# Patj (InaD-like protein) in Rattus norvegicus

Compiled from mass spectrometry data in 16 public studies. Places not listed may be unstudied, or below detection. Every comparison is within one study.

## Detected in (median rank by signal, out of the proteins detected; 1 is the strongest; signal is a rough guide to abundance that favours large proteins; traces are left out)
urine: rank 960 of 1900 (1 study)
spinal cord: rank 2100 of 6000 (2 studies, 1200 to 2900)
cerebellum molecular layer: rank 2100 of 5100 (1 study)
kidney: rank 2500 of 7300 (3 studies, 1500 to 2900)
submandibular gland: rank 2100 of 4700 (1 study)
lung: rank 2300 of 5100 (3 studies, 1800 to 2700)
prostate: rank 2000 of 3900 (1 study)
INS-1 832/13 cells: rank 1900 of 3200 (1 study)
kidney tubules: rank 2900 of 5900 (1 study)
cerebellar white matter: rank 3000 of 4900 (1 study)
heart: rank 2800 of 4000 (1 study)
glomerulus: rank 3800 of 6200 (1 study)
liver: rank 3800 of 5900 (2 studies, 3200 to 4400)
heart primordium: rank 4300 of 7200 (1 study)
cultured neuronal cells: rank 4300 of 6300 (1 study)

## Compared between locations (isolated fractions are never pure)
tubules vs glomeruli, after ex vivo perifusion [Rattus norvegicus]: 2.3-fold higher (n=3)
testis vs kidney [Rattus norvegicus]: 5.3-fold lower (n=4)